## Peptidyl-prolyl cis-trans isomerase FKBP1B (FKBP1B) in Homo sapiens

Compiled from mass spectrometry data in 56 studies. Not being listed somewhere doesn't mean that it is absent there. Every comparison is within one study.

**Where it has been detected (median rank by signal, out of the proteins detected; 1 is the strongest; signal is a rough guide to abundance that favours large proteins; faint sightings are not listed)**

OCI cells  #420 of 2900 (1 study)
blastocyst  #620 of 5800 (1 study)
iPSC-derived dopaminergic neurons  #1500 of 8800 (1 study)
colon organoids  #1900 of 6800 (1 study)
aortic smooth muscle cells  #1700 of 5300 (1 study)
blood serum  #920 of 1300 (1 study)
frontal cortex  #1900 of 5500 (2 studies, 1200 to 2700)
motor cortex  #1800 of 3000 (1 study)
blood outgrowth endothelial cells  #3100 of 8300 (1 study)
aortic endothelial cells  #3200 of 8600 (1 study)
blood neutrophils  #2200 of 4000 (2 studies, 1800 to 2600)
low-density neutrophils  #2000 of 3100 (1 study)
cardiac endothelial cells  #3400 of 8400 (1 study)
lung endothelial cells  #3800 of 8500 (1 study)
kidney endothelial cells  #3800 of 8500 (1 study)
liver endothelial cells  #3900 of 8400 (1 study)
hippocampus  #3100 of 5300 (1 study)
perirhinal cortex  #3100 of 4900 (1 study)
iPSC-derived neurons  #3700 of 6900 (3 studies, 2200 to 4800)
brain endothelial cells  #4200 of 8500 (1 study)
HUVEC  #4200 of 8500 (1 study)
CA1 region of hippocampus  #3400 of 5300 (1 study)
cerebral organoids  #3800 of 6800 (2 studies, 3200 to 4500)
white matter  #3400 of 5200 (2 studies, 2200 to 4600)
SH-SY5Y cells  #4000 of 7100 (3 studies, 680 to 4700)
SW620 cells  #4400 of 7200 (1 study)
iPSC-derived cardiomyocytes  #5000 of 8500 (2 studies, 3100 to 6800)
cortical organoids  #4200 of 6100 (1 study)
HepG2 cells  #5000 of 8200 (5 studies, 4000 to 5800)
Huh7 cells  #5400 of 9000 (2 studies, 5300 to 5400)
induced pluripotent stem cells  #5300 of 8700 (2 studies, 4000 to 6700)
HAP1 cells  #5600 of 8300 (2 studies, 4900 to 6300)
trophectoderm-like cells  #5900 of 8600 (1 study)

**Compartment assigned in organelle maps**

cytosol  HEK293 cells, iNeurons

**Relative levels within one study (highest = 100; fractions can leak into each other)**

TALL-104 cells 100, CCRF-HSB-2 cells 44, COG-LL-332h cells 38, Kasumi-9 cells 33, down to COG-LL-394h cells 5
HuH-6 cells 100, HepG2 cells 44, PH5CH hepatocytes 40, PLC/PRF/5 cells 35, down to HLF cells 11
Huh-6 cells 100, PH5CH-LTm cells 47, PH5CM-LTb1 cells 46, HepG2 cells 44, down to HLF cells 11

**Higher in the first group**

human A375 melanoma cells; gemcitabine (20 nM, 24 h) vs untreated: 2.3× (n=3)
10-week cortical organoids differentiated from human induced pluripotent stem cells vs human induced pluripotent stem cells (UCLiOO017-A-1 line); cortical organoids (IDMA medium) vs undifferentiated iPSCs: 1.9× (n=3)
laser-microdissected epithelial cells from human fallopian tube lesions and high-grade serous carcinoma; invasive carcinoma vs FOXJ1-negative epithelium: 1.7× (n=6)
human HEK293T cells; chronic heat stress 39 °C for 4 days vs 37 °C, Hsp90β knockout: 1.9× (n=3)
human hiPSC-derived Ngn2-induced neurons vs human hiPSCs; Ngn2-induced neurons (18 days) vs hiPSCs: quantified only in iN neurons (n=2)
human KOLF2.1J iPSCs differentiated into neurons in culture; day 10 of neuronal differentiation vs undifferentiated iPSCs: 1.9× (n=5)
human KOLF2.1J iPSCs differentiated into neurons in culture; day 14 of neuronal differentiation vs undifferentiated iPSCs: 3.6× (n=5)
human KOLF2.1J iPSCs differentiated into neurons in culture; day 21 of neuronal differentiation vs undifferentiated iPSCs: 4.6× (n=5)
human KOLF2.1J iPSCs differentiated into neurons in culture; day 28 of neuronal differentiation vs undifferentiated iPSCs: 3.2× (n=5)
human PANC-1 pancreatic cancer cells; RMC-7977 (24 h) vs DMSO: 2.3× (n=3)
human PANC-1 pancreatic cancer cells; RMC-7977 (168 h) vs DMSO: 3.2× (n=3)
human SH-SY5Y neuroblastoma cells; retinoic acid then retinoic acid plus TPA in 10% FBS for 6 days vs undifferentiated: 2.1× (n=3)
human SH-SY5Y neuroblastoma cells; retinoic acid then retinoic acid plus TPA in 3% FBS for 6 days vs undifferentiated: 1.9× (n=3)

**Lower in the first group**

human stem cell-derived lung alveolar type II epithelial cells; nsp15 K290A EndoU mutant vs wild-type SARS-CoV-2 (72 h): 2× (n=3)
frontal cortex tissue homogenates from human donors; Alzheimer's disease (Braak 4-6) vs non-demented controls (Braak 0-3): 1.5× (n=30)
human HEK293T cells; chronic heat stress 39 °C for 1 day vs 37 °C, wild type: 1.6× (n=3)
human HEK293T cells; chronic heat stress 39 °C for 1 day vs 37 °C, Hsp90α knockout: 1.7× (n=3)
human HEK293T cells; miR-34a vs negative control siRNA: 1.7× (n=5)
human HEK293T cells; abasic-modified miR-34a vs negative control siRNA: 1.8× (n=5)
human HEK293T cells; MG132 vs DMSO in complete medium: 1.7× (n=4)
human HEK293T cells; MG132 vs DMSO in cysteine-free medium: 2× (n=4)
human HEK293T cells; dTAGV-1 (10 µM, 24 h) vs DMSO in parental cells: 3.2× (n=3)
human induced pluripotent stem cells differentiated into keratinocytes in culture; day 17 of differentiation vs day 0: 2.1× (n=5)
human Ff-I01 iPSCs differentiated into hepatocyte-like cells in 2D culture; day 4 of differentiation vs day 0 iPSCs: 2.5× (n=2)
human Ff-I01 iPSCs differentiated into hepatocyte-like cells in 2D culture; day 7 of differentiation vs day 0 iPSCs: 6.1× (n=3)
human Ff-I01 iPSCs differentiated into hepatocyte-like cells in 2D culture; day 9 of differentiation vs day 0 iPSCs: 4.5× (n=3)
human Ff-I01 iPSCs differentiated into hepatocyte-like cells in 2D culture; day 11 of differentiation vs day 0 iPSCs: 5.2× (n=3); this study has 3 more such comparisons
human ReNcell neural stem cells differentiated into neurons; day 18 vs day 0 of neuronal induction, 3D culture: 2.3× (n=2)
human SH-SY5Y neuroblastoma cells; differentiated vs undifferentiated, wild type: 1.6× (n=3)

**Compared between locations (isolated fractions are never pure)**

Homo sapiens; blood outgrowth endothelial cells vs umbilical vein endothelial cells, both untreated: 1.7× higher (n=3)
cortical brain tissue of healthy adult humans; isolated cerebral vessels vs bulk cortical tissue: quantified only in Bulk tissue (n=4)
Homo sapiens; HLE cells vs PH5CH hepatocytes: 2.5× lower (n=3)